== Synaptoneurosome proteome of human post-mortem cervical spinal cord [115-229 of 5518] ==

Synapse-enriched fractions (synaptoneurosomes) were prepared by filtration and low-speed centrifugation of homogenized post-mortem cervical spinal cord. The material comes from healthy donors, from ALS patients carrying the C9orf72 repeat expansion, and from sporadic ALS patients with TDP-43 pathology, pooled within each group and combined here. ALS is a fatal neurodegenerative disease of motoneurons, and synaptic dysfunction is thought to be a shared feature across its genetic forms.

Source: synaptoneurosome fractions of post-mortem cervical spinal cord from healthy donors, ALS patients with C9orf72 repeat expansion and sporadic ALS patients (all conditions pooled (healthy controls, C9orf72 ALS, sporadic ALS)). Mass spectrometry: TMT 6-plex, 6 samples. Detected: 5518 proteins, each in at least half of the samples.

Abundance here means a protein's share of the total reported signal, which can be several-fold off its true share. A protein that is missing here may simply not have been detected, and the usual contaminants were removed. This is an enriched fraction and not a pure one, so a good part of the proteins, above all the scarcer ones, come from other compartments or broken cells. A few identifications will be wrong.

TUBB3 (Tubulin beta-3 chain) [Q13509]: 990 ppm, known location: cytoplasm and cytoskeleton; DDAH1 (N(G),N(G)-dimethylarginine dimethylaminohydrolase 1) [O94760]: 990 ppm; PYGB (Glycogen phosphorylase, brain form) [P11216]: 980 ppm; PGAM1 (Phosphoglycerate mutase 1) [P18669]: 980 ppm; MACF1 (Microtubule-actin cross-linking factor 1, isoforms 1/2/3/4/5) [Q9UPN3]: 970 ppm, known location: cytoplasm and cytoskeleton; PFKP (ATP-dependent 6-phosphofructokinase, platelet type) [Q01813]: 960 ppm, known location: cytoplasm; GDI1 (Rab GDP dissociation inhibitor alpha) [P31150]: 960 ppm, known location: cytoplasm and Golgi; EPB41L3 (Band 4.1-like protein 3) [Q9Y2J2]: 960 ppm, known location: cytoplasm and cytoskeleton; IDH2 (Isocitrate dehydrogenase [NADP], mitochondrial) [P48735]: 960 ppm, known location: mitochondrion.
NNT (NAD(P) transhydrogenase, mitochondrial) [Q13423]: 950 ppm, known location: mitochondrion; MYH14 (Myosin-14) [Q7Z406]: 950 ppm; CA2 (Carbonic anhydrase 2) [P00918]: 940 ppm, known location: cytoplasm and cell membrane; ATP6V1A (V-type proton ATPase catalytic subunit A) [P38606]: 930 ppm, known location: cytoplasm and cytosol; BIN1 (Myc box-dependent-interacting protein 1) [O00499]: 930 ppm, known location: nucleus and cytoplasm; MDH2 (Malate dehydrogenase, mitochondrial) [P40926]: 920 ppm, known location: mitochondrion; PC (Pyruvate carboxylase, mitochondrial) [P11498]: 920 ppm, known location: mitochondrion; HSPA5 (Endoplasmic reticulum chaperone BiP) [P11021]: 910 ppm, known location: endoplasmic reticulum and melanosome; VCP (Transitional endoplasmic reticulum ATPase) [P55072]: 910 ppm, known location: cytoplasm and cytosol.
LDHA (L-lactate dehydrogenase A chain) [P00338]: 910 ppm, known location: cytoplasm; ADH5 (Alcohol dehydrogenase class-3) [P11766]: 900 ppm, known location: cytoplasm; AHCY (Adenosylhomocysteinase) [P23526]: 900 ppm, known location: cytoplasm and melanosome; HSPA12A (Heat shock 70 kDa protein 12A) [O43301]: 900 ppm, known location: cytoplasm and nucleus; ATP1B1 (Sodium/potassium-transporting ATPase subunit beta-1) [P05026]: 890 ppm, known location: cell membrane and apical cell membrane; GOT2 (Aspartate aminotransferase, mitochondrial) [P00505]: 890 ppm, known location: mitochondrion and cell membrane; FTH1 (Ferritin heavy chain) [P02794]: 890 ppm, known location: cytoplasm and lysosome; CFL1 (Cofilin-1) [P23528]: 870 ppm, known location: nucleus and cytoplasm; HSP90B1 (Endoplasmin) [P14625]: 870 ppm, known location: endoplasmic reticulum and sarcoplasmic reticulum lumen.
DNM2 (Dynamin-2) [P50570]: 870 ppm, known location: cytoplasm and cytoskeleton; CNDP2 (Cytosolic non-specific dipeptidase) [Q96KP4]: 870 ppm, known location: cytoplasm; MPZ (Myelin protein P0) [P25189]: 860 ppm, known location: cell membrane and myelin membrane; TF (Serotransferrin) [P02787]: 850 ppm, known location: secreted; PSAT1 (Phosphoserine aminotransferase) [Q9Y617]: 850 ppm; UBA1 (Ubiquitin-like modifier-activating enzyme 1) [P22314]: 850 ppm, known location: cytoplasm and mitochondrion; SEPTIN8 (Septin-8) [Q92599]: 850 ppm, known location: cytoplasm and cytoskeleton; AP2A1 (AP-2 complex subunit alpha-1) [O95782]: 840 ppm, known location: cell membrane and membrane; SEPTIN9 (Septin-9) [Q9UHD8]: 840 ppm, known location: cytoplasm and cytoskeleton.
AHNAK2 (Protein AHNAK2) [Q8IVF2]: 830 ppm, known location: nucleus; RTN4 (Reticulon-4) [Q9NQC3]: 810 ppm, known location: endoplasmic reticulum and cell membrane; PFKM (ATP-dependent 6-phosphofructokinase, muscle type) [P08237]: 810 ppm, known location: cytoplasm; SLC1A3 (Excitatory amino acid transporter 1) [P43003]: 800 ppm, known location: cell membrane; VSNL1 (Visinin-like protein 1) [P62760]: 800 ppm; GANAB (Neutral alpha-glucosidase AB) [Q14697]: 790 ppm, known location: endoplasmic reticulum and Golgi; GSTP1 (Glutathione S-transferase P) [P09211]: 780 ppm, known location: cytoplasm and mitochondrion; PDIA3 (Protein disulfide-isomerase A3) [P30101]: 780 ppm, known location: endoplasmic reticulum and melanosome; PHGDH (D-3-phosphoglycerate dehydrogenase) [O43175]: 770 ppm.
PRKCA (Protein kinase C alpha type) [P17252]: 770 ppm, known location: cytoplasm and cell membrane; ALDH7A1 (Alpha-aminoadipic semialdehyde dehydrogenase) [P49419]: 770 ppm, known location: cytoplasm and cytosol; DLD (Dihydrolipoyl dehydrogenase, mitochondrial) [P09622]: 770 ppm, known location: mitochondrion and nucleus; CTNNB1 (Catenin beta-1) [P35222]: 760 ppm, known location: cytoplasm and nucleus; UQCRC2 (Cytochrome b-c1 complex subunit 2, mitochondrial) [P22695]: 760 ppm, known location: mitochondrion; LLGL1 (Lethal(2) giant larvae protein homolog 1) [Q15334]: 760 ppm, known location: early endosome membrane and Golgi; CALM3/CALM2/CALM1 (Calmodulin-3) [P0DP25]: 760 ppm, known location: cytoplasm and cytoskeleton; GNAQ (Guanine nucleotide-binding protein G(q) subunit alpha) [P50148]: 750 ppm, known location: cell membrane and Golgi; SLC1A2 (Excitatory amino acid transporter 2) [P43004]: 750 ppm, known location: cell membrane.
AP2B1 (AP-2 complex subunit beta) [P63010]: 750 ppm, known location: cell membrane and membrane; ENO2 (Gamma-enolase) [P09104]: 750 ppm, known location: cytoplasm and cell membrane; GJA1 (Gap junction alpha-1 protein) [P17302]: 750 ppm, known location: cell membrane and cell junction; NFASC (Neurofascin) [O94856]: 750 ppm, known location: cell membrane and cell junction; IDH3B (Isocitrate dehydrogenase [NAD] subunit beta, mitochondrial) [O43837]: 750 ppm, known location: mitochondrion; FSCN1 (Fascin) [Q16658]: 750 ppm, known location: cytoplasm and cytosol; PHPT1 (14 kDa phosphohistidine phosphatase) [Q9NRX4]: 740 ppm, known location: cytoplasm; TNR (Tenascin-R) [Q92752]: 740 ppm, known location: secreted and extracellular space; RAB10 (Ras-related protein Rab-10) [P61026]: 740 ppm, known location: cytoplasmic vesicle membrane and Golgi.
MAG (Myelin-associated glycoprotein) [P20916]: 740 ppm, known location: cell membrane and membrane raft; LRPPRC (Leucine-rich PPR motif-containing protein, mitochondrial) [P42704]: 730 ppm, known location: mitochondrion and nucleus; NCKAP1 (Nck-associated protein 1) [Q9Y2A7]: 730 ppm, known location: cell membrane and cell projection; PIP4K2A (Phosphatidylinositol 5-phosphate 4-kinase type-2 alpha) [P48426]: 730 ppm, known location: cell membrane and nucleus; ALDH6A1 (Methylmalonate-semialdehyde/malonate-semialdehyde dehydrogenase [acylating], mitochondrial) [Q02252]: 730 ppm, known location: mitochondrion; AHCYL1 (S-adenosylhomocysteine hydrolase-like protein 1) [O43865]: 730 ppm, known location: endoplasmic reticulum and cytoplasm; FBXO2 (F-box only protein 2) [Q9UK22]: 720 ppm, known location: cytoplasm and microsome membrane; SLC4A4 (Electrogenic sodium bicarbonate cotransporter 1) [Q9Y6R1]: 720 ppm, known location: basolateral cell membrane and cell membrane; TALDO1 (Transaldolase) [P37837]: 720 ppm, known location: nucleus and cytoplasm.
TUFM (Elongation factor Tu, mitochondrial) [P49411]: 720 ppm, known location: mitochondrion; H1-4 (Histone H1.4) [P10412]: 710 ppm, known location: nucleus and chromosome; EEF2 (Elongation factor 2) [P13639]: 710 ppm, known location: cytoplasm and nucleus; ACLY (ATP-citrate synthase) [P53396]: 710 ppm, known location: cytoplasm and cytosol; TPM3 (Tropomyosin alpha-3 chain) [P06753]: 700 ppm, known location: cytoplasm and cytoskeleton; GOT1 (Aspartate aminotransferase, cytoplasmic) [P17174]: 700 ppm, known location: cytoplasm; FTL (Ferritin light chain) [P02792]: 700 ppm, known location: cytoplasmic vesicle and autophagosome; CISD1 (CDGSH iron-sulfur domain-containing protein 1) [Q9NZ45]: 690 ppm, known location: mitochondrion; MAP2 (Microtubule-associated protein 2) [P11137]: 690 ppm, known location: cytoplasm and cytoskeleton.
OGDH (2-oxoglutarate dehydrogenase complex component E1) [Q02218]: 690 ppm, known location: mitochondrion and nucleus; GPD1 (Glycerol-3-phosphate dehydrogenase [NAD(+)], cytoplasmic) [P21695]: 680 ppm, known location: cytoplasm; TJP2 (Tight junction protein 2) [Q9UDY2]: 680 ppm, known location: cell junction and adherens junction; VAT1 (Synaptic vesicle membrane protein VAT-1 homolog) [Q99536]: 680 ppm, known location: cytoplasm and mitochondrion; RDX (Radixin) [P35241]: 670 ppm, known location: cell membrane and cytoplasm; ALDH2 (Aldehyde dehydrogenase, mitochondrial) [P05091]: 670 ppm, known location: mitochondrion; HSPB1 (Heat shock protein beta-1) [P04792]: 670 ppm, known location: cytoplasm and nucleus; HAPLN2 (Hyaluronan and proteoglycan link protein 2) [Q9GZV7]: 670 ppm, known location: secreted and extracellular space; STMN1 (Stathmin) [P16949]: 660 ppm, known location: cytoplasm and cytoskeleton.
VCAN (Versican core protein) [P13611]: 660 ppm, known location: secreted and extracellular space; TLN1 (Talin-1) [Q9Y490]: 660 ppm, known location: cell projection and ruffle membrane; ADD3 (Gamma-adducin) [Q9UEY8]: 660 ppm, known location: cytoplasm and cytoskeleton; WDR1 (WD repeat-containing protein 1) [O75083]: 660 ppm, known location: cytoplasm and cytoskeleton; YWHAZ (14-3-3 protein zeta/delta) [P63104]: 660 ppm, known location: cytoplasm and melanosome; UQCRC1 (Cytochrome b-c1 complex subunit 1, mitochondrial) [P31930]: 660 ppm, known location: mitochondrion; AARS1 (Alanine--tRNA ligase, cytoplasmic) [P49588]: 660 ppm, known location: cytoplasm and nucleus; HP/HPR (Haptoglobin) [P00738]: 650 ppm, known location: secreted; MAPK1 (Mitogen-activated protein kinase 1) [P28482]: 640 ppm, known location: cytoplasm and cytoskeleton.
WDR11 (WD repeat-containing protein 11) [Q9BZH6]: 640 ppm, known location: cytoplasm and cytoskeleton; TUBB4A (Tubulin beta-4A chain) [P04350]: 630 ppm, known location: cytoplasm and cytoskeleton; SCRN1 (Secernin-1) [Q12765]: 630 ppm, known location: cytoplasm; CAND1 (Cullin-associated NEDD8-dissociated protein 1) [Q86VP6]: 630 ppm, known location: cytoplasm and nucleus; ATP2A2 (Sarcoplasmic/endoplasmic reticulum calcium ATPase 2) [P16615]: 630 ppm, known location: endoplasmic reticulum and sarcoplasmic reticulum membrane; SOD2 (Superoxide dismutase [Mn], mitochondrial) [P04179]: 630 ppm, known location: mitochondrion; ACADVL (Very long-chain specific acyl-CoA dehydrogenase, mitochondrial) [P49748]: 620 ppm, known location: mitochondrion; NDRG2 (Protein NDRG2) [Q9UN36]: 620 ppm, known location: cytoplasm and perinuclear region; VDAC1 (Non-selective voltage-gated ion channel VDAC1) [P21796]: 610 ppm, known location: mitochondrion and cell membrane.
CAPN1 (Calpain-1 catalytic subunit) [P07384]: 610 ppm, known location: cytoplasm and cell membrane; CS (Citrate synthase, mitochondrial) [O75390]: 610 ppm, known location: mitochondrion; GSTM3 (Glutathione S-transferase Mu 3) [P21266]: 600 ppm, known location: cytoplasm; MYO5A (Unconventional myosin-Va) [Q9Y4I1]: 600 ppm; ANXA1 (Annexin A1) [P04083]: 600 ppm, known location: nucleus and cytoplasm; STIP1 (Stress-induced-phosphoprotein 1) [P31948]: 600 ppm, known location: cytoplasm and nucleus; HSD17B4 (Peroxisomal multifunctional enzyme type 2) [P51659]: 600 ppm, known location: peroxisome.